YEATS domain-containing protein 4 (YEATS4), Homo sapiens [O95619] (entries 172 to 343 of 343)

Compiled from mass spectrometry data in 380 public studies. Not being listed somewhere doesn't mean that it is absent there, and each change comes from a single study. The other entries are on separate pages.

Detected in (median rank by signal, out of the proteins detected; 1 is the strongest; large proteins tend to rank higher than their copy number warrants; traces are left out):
- U1 cells (Homo sapiens with Human immunodeficiency virus 1): rank 3900 of 6400 (1 study)
- SK-MEL-147 cells: rank 4400 of 8000 (1 study)
- 1321N1 cells: rank 5100 of 11000 (1 study)
- HCT116 cells: rank 4300 of 7600 (10 studies, middle half 3700 to 4700)
- KG-1 cells: rank 3800 of 6000 (1 study)
- Kasumi-1 cells: rank 3800 of 5900 (1 study)
- HT-1080 cells: rank 4600 of 8500 (2 studies, 4500 to 4600)
- LP-1 cells: rank 4400 of 8100 (1 study)
- foreskin fibroblasts: rank 4200 of 7200 (1 study)
- SK-MEL-2 cells: rank 4400 of 8000 (1 study)
- DAOY cells: rank 4100 of 7000 (1 study)
- PLB-985 cells: rank 3800 of 5900 (1 study)
- A549-ACE2 cells (Homo sapiens with Severe acute respiratory syndrome-related coronavirus): rank 3800 of 5700 (1 study)
- ML-2 cells: rank 3800 of 5800 (1 study)
- HPAC cells: rank 3900 of 6100 (1 study)
- A549 cells (Homo sapiens with Influenza B virus): rank 3700 of 5300 (1 study)
- KM12L4a cells: rank 3800 of 5600 (1 study)
- EGI-1 cells: rank 3800 of 5800 (1 study)
- SET-2 cells: rank 3900 of 5900 (1 study)
- NCI-H1975 cells: rank 4500 of 7900 (1 study)
- valve interstitial cells: rank 4400 of 7600 (1 study)
- COR-L24 cells: rank 4700 of 8500 (1 study)
- BLM cells: rank 4500 of 7700 (1 study)
- SU.86.86 cells: rank 4500 of 7900 (1 study)
- KCNR cells: rank 4800 of 8700 (1 study)
- OCI-AML3 cells: rank 4000 of 6000 (1 study)
- pancreatic cancer cells: rank 4300 of 7000 (2 studies, 3200 to 5300)
- differentiated neural progenitor cells: rank 3900 of 5900 (1 study)
- prostate cancer cells: rank 5000 of 9600 (1 study)
- GSC456 glioblastoma stem cells: rank 4300 of 7000 (1 study)
- MCF10A cells: rank 4400 of 7400 (3 studies, 3900 to 4900)
- MIA PaCa-2 cells: rank 4100 of 6500 (4 studies, 3500 to 4600)
- SD-1 cells: rank 3900 of 5700 (1 study)
- MDA-MB-468 cells: rank 4800 of 8800 (2 studies, 4300 to 5300)
- NCI-H2030 cells: rank 4600 of 7900 (1 study)
- osteoblasts: rank 4300 of 7100 (1 study)
- SW1463 cells: rank 4800 of 8600 (1 study)
- KG-1a cells: rank 4000 of 6000 (1 study)
- OECM-1 cells: rank 4200 of 6700 (1 study)
- OPM-2 cells: rank 4700 of 8100 (1 study)
- bone marrow plasma cells: rank 4000 of 5900 (1 study)
- OCI-AML2 cells: rank 4000 of 6100 (1 study)
- PSN1 cells: rank 4900 of 8900 (1 study)
- KYSE-270 cells: rank 4700 of 8300 (1 study)
- HEL92.1.7 cells: rank 4000 of 5800 (1 study)
- pericytes: rank 4200 of 6500 (1 study)
- A549-hACE2 cells (Homo sapiens with Severe acute respiratory syndrome coronavirus 2): rank 4300 of 6700 (1 study)
- SKM-1 cells: rank 4100 of 6000 (1 study)
- induced neurons: rank 4600 of 7600 (3 studies, 2900 to 5200)
- SNU-423 cells: rank 4300 of 6600 (1 study)
- A549-hACE2 cells: rank 4300 of 6700 (1 study)
- mesenchymal stem cells: rank 4500 of 7200 (2 studies, 4300 to 4600)
- PL-21 cells: rank 4000 of 5700 (1 study)
- fibroblasts (Homo sapiens with human cytomegalovirus): rank 4300 of 6600 (1 study)
- GAMG cells: rank 4500 of 7400 (1 study)
- gastric cancer cell lines: rank 4600 of 7500 (1 study)
- SKOV3-IP1 cells: rank 4300 of 6300 (1 study)
- Hep3B2.1-7 cells: rank 4400 of 6600 (1 study)
- U-87 MG cells: rank 4800 of 7900 (2 studies, 4600 to 5000)
- melanoma cells: rank 4600 of 7400 (1 study)
- WM239A cells: rank 4600 of 7200 (1 study)
- colorectal tumor: rank 5400 of 10000 (1 study)
- HFFF-TERT fibroblasts (Homo sapiens with Human betaherpesvirus 5): rank 4500 of 7000 (2 studies, 4000 to 5000)
- cerebral organoids: rank 4700 of 7500 (3 studies, 4200 to 5300)
- MEG-01 cells: rank 4700 of 7400 (1 study)
- trophectoderm-like cells: rank 5000 of 8600 (1 study)
- LS180 cells: rank 5700 of 11000 (1 study)
- colorectal cancer organoids: rank 4400 of 6400 (1 study)
- pericytes (Homo sapiens with Human immunodeficiency virus 1 with Severe acute respiratory syndrome coronavirus 2): rank 4400 of 6500 (1 study)
- SaOS-2 cells: rank 4600 of 7000 (1 study)
- A2780 cells: rank 4700 of 7300 (1 study)
- pericytes (Homo sapiens with Severe acute respiratory syndrome coronavirus 2): rank 4400 of 6500 (1 study)
- iPSC-derived macrophages: rank 5300 of 9100 (1 study)
- SUM159PT cells: rank 4700 of 7200 (1 study)
- 1BR3-hTERT cells: rank 4800 of 7400 (1 study)
- JJN-3 cells: rank 5100 of 8400 (1 study)
- HMy2.C1R cells: rank 4900 of 7700 (1 study)
- NCI-H929 cells: rank 5100 of 8500 (1 study)
- HFFF2 cells (Homo sapiens with Human betaherpesvirus 5): rank 4600 of 6800 (1 study)
- lung: rank 5500 of 9800 (2 studies, 5500 to 5600)
- PC-3 cells: rank 4900 of 7500 (4 studies, 4100 to 5100)
- mesangial cells: rank 4700 of 6800 (1 study)
- prostate cancer organoids: rank 4800 of 7100 (1 study)
- MEL202 R625G-DEG cells: rank 5200 of 7900 (1 study)
- lentoid bodies: rank 5500 of 8700 (1 study)
- prefrontal cortex: rank 5600 of 8500 (1 study)
- SK-MEL-28 cells: rank 6700 of 11000 (1 study)
- head and neck squamous cell carcinoma tumor: rank 6300 of 9200 (1 study)

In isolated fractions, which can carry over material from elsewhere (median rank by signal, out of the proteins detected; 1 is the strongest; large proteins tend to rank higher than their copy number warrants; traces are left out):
- HEK293 cells, Sarkosyl-soluble fraction: rank 840 of 3300 (1 study)
- Huh7 cells, nucleus: rank 1000 of 4200 (1 study)
- HEK293 cells, nucleoplasm: rank 1000 of 4000 (1 study)
- HEK293T cells, microsomes: rank 1900 of 6400 (1 study)

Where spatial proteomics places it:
- nucleus: NCI-H1568 cells, NCI-H2009 cells, liver, HEK293 cells, SGBS adipocytes, SGBS preadipocytes, iNeurons

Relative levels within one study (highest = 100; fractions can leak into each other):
- embryoid bodies 100, induced pluripotent stem cells 90, foreskin fibroblasts 44
- embryonic stem cells 100, embryoid bodies 97, foreskin fibroblasts 53
- embryonic stem cells 100, embryoid bodies 94, foreskin fibroblasts 54
- RS4;11 cells 100, THP-1 cells 70, ME-1 cells 67, EOL-1 cells 67, down to Mono-Mac-6 cells 31
- Huh7 cells 100, HuH-6 cells 90, Hep3B cells 87, HuH-1 cells 82, down to PLC/PRF/5 cells 38
- AsPC-1 cells 100, PANC-1 cells 78, HPAC cells 68, MIA PaCa-2 cells 57, down to SW1990 cells 18
- Huh7 cells 100, PH5CH-LTm cells 98, Huh-6 cells 90, Hep3B cells 87, down to PLC/PRF/5 cells 37
- fractions of neural stem cells: nucleus 100, whole 27, cytosol 16
- fractions of HEK293T cells: whole 100, microsomes 89, REEP5-positive ER membrane vesicles 53

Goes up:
- iPSC 201B7 vs parental dermal fibroblasts — human induced pluripotent stem cells 201B7 vs human dermal fibroblasts HDF1388 in culture — 3.9-fold (n=3)
- passage 0 vs day 17 of differentiation — human induced pluripotent stem cells differentiated into keratinocytes in culture — 1.7-fold (n=5)
- chronic BRAF-inhibitor resistant vs parental, both DMSO-treated — human K029A melanoma cells — 1.4-fold (n=3)
- large cell neuroendocrine carcinoma vs adenocarcinoma — early-stage non-small cell lung cancer tumours — 1.5-fold (n=10)
- stimulation (anti-CD3/CD28, IL-12, IL-18, 18 h) vs IL-2 only — IL-2 expanded human MAIT cells isolated from blood and cultured — 1.6-fold (n=4)

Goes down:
- 6 Gy irradiation (48 h) vs untreated, in PBRM1 knockout cells — human 1BR3-hTERT immortalized fibroblasts — 1.5-fold (n=2)
- PeS-9 (4 µM, 48 h) vs DMSO vehicle — human 22Rv1 prostate cancer cells — 1.8-fold (n=3)
- EBV infection (4 days) vs uninfected — primary B cells isolated from human peripheral blood and cultured — 1.5-fold (n=3)
- EBV infection (7 days) vs uninfected — primary B cells isolated from human peripheral blood and cultured — 1.5-fold (n=3)
- EBV infection (14 days) vs uninfected — primary B cells isolated from human peripheral blood and cultured — 1.8-fold (n=3)
- EBV infection (28 days) vs uninfected — primary B cells isolated from human peripheral blood and cultured — 1.7-fold (n=3)
- cortical organoids (BrainPhys medium) vs undifferentiated iPSCs — 10-week cortical organoids differentiated from human induced pluripotent stem cells vs human induced pluripotent stem cells (UCLiOO017-A-1 line) — 2.2-fold (n=3)
- Orf9b expression vs mock, in TOM70 knockdown cells — human HEK293 cells grown on glucose medium — quantified only in TOM70 KD mock (n=4)
- Zika virus infection vs mock, in empty-vector control cells — human Huh7.5 hepatoma cells transduced with lentivirus — 2.4-fold (n=4)
- dengue virus 2 infection vs mock, in empty-vector control cells — human Huh7.5 hepatoma cells transduced with lentivirus — 2.5-fold (n=5)
- replicative senescent vs proliferative — total lysate of human IMR90 lung fibroblasts — 1.6-fold (n=4)
- Ngn2-induced neurons (18 days) vs hiPSCs — human hiPSC-derived Ngn2-induced neurons vs human hiPSCs — 2.7-fold (n=2)
- day 1 vs day 0 of neuronal differentiation — H9 human embryonic stem cells differentiating into induced neurons by NGN2 induction — 3.9-fold (n=2)
- day 2 vs day 0 of neuronal differentiation — H9 human embryonic stem cells differentiating into induced neurons by NGN2 induction — 4.9-fold (n=2)
- day 4 vs day 0 of neuronal differentiation — H9 human embryonic stem cells differentiating into induced neurons by NGN2 induction — 6.8-fold (n=2)
- day 6 vs day 0 of neuronal differentiation — H9 human embryonic stem cells differentiating into induced neurons by NGN2 induction — 7.5-fold (n=2); this study has 3 more such comparisons
- day 7 of neuronal induction vs undifferentiated iPSCs — human iPSC-derived cells carrying doxycycline-inducible NGN2, cultured feeder-free — 1.7-fold (n=3)
- day 14 of neuronal induction vs undifferentiated iPSCs — human iPSC-derived cells carrying doxycycline-inducible NGN2, cultured feeder-free — 1.9-fold (n=3)
- day 60 vs day 5 of maturation, wild type — human iPSC-derived cardiomyocytes — 5-fold (n=3)
- day 60 vs day 5 of maturation, cTnC D65A mutant — human iPSC-derived cardiomyocytes — 3-fold (n=3)
- day 17 of differentiation vs day 0 — human induced pluripotent stem cells differentiated into keratinocytes in culture — 2-fold (n=5)
- day 11 of differentiation vs day 0 iPSCs — human Ff-I01 iPSCs differentiated into hepatocyte-like cells in 2D culture — 1.5-fold (n=3)
- day 13 of differentiation vs day 0 iPSCs — human Ff-I01 iPSCs differentiated into hepatocyte-like cells in 2D culture — 1.6-fold (n=3)
- day 17 of differentiation vs day 0 iPSCs — human Ff-I01 iPSCs differentiated into hepatocyte-like cells in 2D culture — 2-fold (n=2)
- day 21 of differentiation vs day 0 iPSCs — human Ff-I01 iPSCs differentiated into hepatocyte-like cells in 2D culture — 2.1-fold (n=3)
- 10 nM R1881 vs ethanol vehicle — human LNCaP cells grown in charcoal-stripped serum medium — 1.7-fold (n=3)
- STARD7 shRNA knockdown vs control shRNA — human MCF7 breast cancer cells — 1.9-fold (n=3)
- CD44 siRNA knockdown vs control — human MDA-MB-231 breast cancer cells — 1.3-fold (n=3)
- palbociclib (7 days) vs DMSO, in serum-containing medium — human MDA-MB-231 breast cancer cells — 2.5-fold (n=2)
- palbociclib (7 days) vs DMSO, serum-free medium for the last 24 h — human MDA-MB-231 breast cancer cells — 2.2-fold (n=3)
- WEHI-092 (10 µM, 24 h) vs DMSO — human MDA-MB-231 breast cancer cells — 1.5-fold (n=5)
- WEHI-092 (24 h) vs DMSO — human MDA-MB-231 breast cancer cells — 1.5-fold (n=5)
- day 59 duct-like organoids vs day 13 pancreatic progenitors — pancreatic cells differentiated in vitro from human embryonic stem cell line HUES8 — 1.3-fold (n=3)
- day 3 vs day 0 of neuronal induction, 2D culture — human ReNcell neural stem cells differentiated into neurons — 1.4-fold (n=2)
- day 8 vs day 0 of neuronal induction, 2D culture — human ReNcell neural stem cells differentiated into neurons — 1.9-fold (n=2)
- day 18 vs day 0 of neuronal induction, 2D culture — human ReNcell neural stem cells differentiated into neurons — 1.7-fold (n=2)
- day 18 vs day 0 of neuronal induction, 3D culture — human ReNcell neural stem cells differentiated into neurons — 1.3-fold (n=2)
- palbociclib alone (enlarged) vs palbociclib plus Torin1 for 6 days — human RPE1 cells arrested in G1 with palbociclib — 1.4-fold (n=3)
- enlarged cells vs contact-inhibited cells, both in palbociclib for 6 days — human RPE1 cells arrested in G1 with palbociclib — 1.7-fold (n=3)
- FT671 vs DMSO, undifferentiated — human SH-SY5Y neuroblastoma cells — 1.7-fold (n=3)
- PMA-differentiated M0 macrophages vs undifferentiated THP-1 monocytes — PMA-differentiated human THP-1 macrophages vs human THP-1 cells — 1.6-fold (n=3)
- DON vs untreated — human U937 promonocytic cells — 1.3-fold (n=3)
- DON plus prostratin vs untreated — human U937 promonocytic cells — 1.4-fold (n=3)
- etoposide-resistant WERI-ETOR vs parental WERI-RB1 — human WERI-RB1 retinoblastoma cells — 1.7-fold (n=5)

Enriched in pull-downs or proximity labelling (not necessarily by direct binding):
- BirA*-GR pull-down vs BirA* alone, both with dexamethasone — BioID streptavidin pull-downs of BirA*-GR from human Flp-In T-REx 293 cells vs streptavidin pull-downs of BirA* control from human Flp-In T-REx 293 cells — 150-fold (n=2)
- base-edited endogenous p53-BirA* fusion vs uncut T2A-BirA* cells (no guide RNA) — streptavidin pull-downs from human HCT116 cells — 6.5-fold (n=3)
- wild-type HA-N-MYC pull-down vs control pull-down — anti-HA pull-downs from human HEK293 cells — quantified only in WT N-MYC (n=2)
- P44L HA-N-MYC pull-down vs control pull-down — anti-HA pull-downs from human HEK293 cells — quantified only in P44L N-MYC (n=2)
- AMP-Rlig1 pull-down vs bead control, unstressed cells — pull-downs with recombinant AMP-Rlig1 from lysates of human HEK293 Rlig1-knockout cells vs pull-downs with beads alone from lysates of human HEK293 Rlig1-knockout cells — quantified only in AMP-Rlig1 (n=3)
- K57A-Rlig1 pull-down vs bead control, unstressed cells — pull-downs with recombinant K57A-Rlig1 from lysates of human HEK293 Rlig1-knockout cells vs pull-downs with beads alone from lysates of human HEK293 Rlig1-knockout cells — quantified only in K57A-Rlig1 (n=3)
- TurboID::SQSTM1 pull-down vs TurboID alone — streptavidin pull-downs of biotinylated proteins from human HEK-293T cells transduced with lentiviral constructs — 4.7-fold (n=4)
- VPS72 antibody IP vs GFP antibody IP — native mononucleosome chromatin immunoprecipitates from human HEK293T cells — quantified only in VPS72 IP (n=2)
- TurboID-TRIM52 pull-down vs TurboID-EGFP pull-down, both untreated — streptavidin pull-downs of biotinylated proteins from human RKO cells expressing TurboID-TRIM52 vs streptavidin pull-downs of biotinylated proteins from human RKO cells expressing TurboID-EGFP — quantified only in TRIM52 untreated (n=3)
- TurboID-Δ133p53β pull-down vs TurboID alone — streptavidin pull-downs from human U2OS Flp-In T-REx cells expressing TurboID fusions, induced with tetracycline for 24 h — 2-fold (n=3)
- SUMO2/3 pull-down vs IgG control pull-down, vehicle-treated — RIME chromatin pull-downs from human VCaP cells — quantified only in SUMO DMSO vehicle (n=3)

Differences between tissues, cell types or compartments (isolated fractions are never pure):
- nucleus vs cytosol, resting cells — Homo sapiens CD4+ T cells — 3.7-fold higher (n=3)
- isolated cerebral vessels vs bulk cortical tissue — cortical brain tissue of healthy adult humans — 3.2-fold higher (n=4)
- fibroblasts vs iPSCs — Homo sapiens — 2-fold lower (n=3)
- foreskin fibroblasts vs H9 embryonic stem cells — Homo sapiens — 1.9-fold lower (n=3)
- foreskin fibroblasts vs HS980 embryonic stem cells — Homo sapiens — 1.9-fold lower (n=3)
- nuclear vs cytoplasmic fraction, mock-infected — Homo sapiens foreskin fibroblasts — quantified only in Nucleus mock (n=3)
- nuclear fraction vs cytoplasmic fraction — Homo sapiens HEK293F cells — 5.3-fold higher (n=4)
- HT-29 cells vs iPSCs — Homo sapiens — 1.4-fold lower (n=3)
- nucleus vs whole cell input — human neural stem cells — 3.4-fold higher (n=4)
- nucleus vs cytosol — human neural stem cells — 5.7-fold higher (n=4)